Zinc metalloprotease (BT_2001), Bacteroides thetaiotaomicron [Q8A685]

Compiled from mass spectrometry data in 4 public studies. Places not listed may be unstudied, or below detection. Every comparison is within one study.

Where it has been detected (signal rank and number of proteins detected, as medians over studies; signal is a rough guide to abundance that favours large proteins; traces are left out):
cultured cells  no. 830 of 2000 (3 studies, 810 to 870)
cultured cells (Bacteroides thetaiotaomicron with Agathobacter rectalis)  no. 1000 of 2000 (1 study)

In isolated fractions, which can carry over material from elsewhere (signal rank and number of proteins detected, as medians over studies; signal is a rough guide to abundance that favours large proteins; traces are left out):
cultured cells, membranes  no. 170 of 3200 (1 study)